# Sus scrofa CPNE8 (Copine-8)

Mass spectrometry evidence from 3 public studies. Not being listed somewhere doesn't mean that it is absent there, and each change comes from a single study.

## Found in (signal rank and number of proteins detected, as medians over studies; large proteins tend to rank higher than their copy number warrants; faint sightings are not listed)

* proximal colon	rank 570 of 3500 (1 study)
* pancreatic ductal organoids	rank 900 of 8300 (1 study)
* pancreas	rank 870 of 6900 (1 study)
* cecum	rank 670 of 3500 (1 study)
* distal colon	rank 710 of 3200 (1 study)
* stomach pylorus	rank 790 of 3000 (1 study)
* ileum	rank 840 of 3300 (1 study)
* stomach fundus	rank 840 of 2400 (1 study)
* jejunum	rank 1100 of 3500 (1 study)
* duodenum	rank 1400 of 3500 (1 study)